Title: glpE (Thiosulfate sulfurtransferase GlpE), Pseudomonas putida

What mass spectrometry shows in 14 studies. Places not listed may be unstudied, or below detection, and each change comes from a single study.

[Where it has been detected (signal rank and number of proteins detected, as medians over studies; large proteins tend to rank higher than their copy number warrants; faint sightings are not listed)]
- cultured cells — rank 810 of 2000 (13 studies, middle half 690 to 1000)

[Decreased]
- Pseudomonas putida KT2440 wild-type strain cultures | acetate vs glucose as carbon source | 7.4x (n=3)
- Pseudomonas putida KT2440 wild-type strain cultures | glucose with acetate vs glucose alone | 14x (n=3)
- genome-reduced Pseudomonas putida KT2440 SEM1.4 cells grown on acetate minimal medium | acetate-evolved clone vs parental strain, both grown in 100 mM acetate | quantified only in Parental (n=4)